Title: Nap1 – LD21576p, Drosophila melanogaster

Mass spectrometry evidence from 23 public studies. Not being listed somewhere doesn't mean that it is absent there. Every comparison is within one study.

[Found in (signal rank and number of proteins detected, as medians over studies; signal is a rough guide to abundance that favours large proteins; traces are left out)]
  embryo  #41 of 1600 (1 study)
  S2R+ cells  #230 of 4200 (1 study)
  S2 cells (Drosophila melanogaster with Cricket paralysis virus)  #190 of 1400 (1 study)
  S2 cells  #200 of 1400 (1 study)
  prepupa  #540 of 6900 (1 study)
  larva  #540 of 5100 (2 studies, 290 to 800)
  testis  #600 of 5700 (1 study)
  whole body  #460 of 3100 (3 studies, 320 to 1200)
  head  #710 of 5300 (3 studies, 370 to 870)
  flight muscle  #810 of 2200 (1 study)
  male accessory gland  #680 of 1500 (1 study)
  midgut  #720 of 1400 (3 studies, 720 to 800)
  female reproductive tract  #1000 of 1700 (1 study)

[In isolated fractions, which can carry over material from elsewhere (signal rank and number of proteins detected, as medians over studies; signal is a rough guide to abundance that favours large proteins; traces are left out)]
  L2-4 cells, final pellet  #89 of 3300 (1 study)
  L2-4 cells, soluble nuclear extract  #130 of 3800 (1 study)
  L2-4 cells, membranes  #140 of 3900 (1 study)
  L2-4 cells, cytoplasm  #140 of 3300 (1 study)
  L2-4 cells, chromatin  #170 of 3400 (1 study)
  embryo, nucleus  #280 of 3600 (1 study)
  S2 cells, lipid droplets  #310 of 4100 (1 study)
  embryo, nuclear matrix  #250 of 1300 (1 study)
  Kc167 cells, nucleus  #450 of 3600 (1 study)

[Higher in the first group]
  dissected guts of adult female Drosophila melanogaster; P. entomophila infection (16 h) vs uninfected: 1.9-fold (n=5)
  indirect flight muscles of adult Drosophila melanogaster; salm knockdown vs wild type: 1.9-fold (n=2)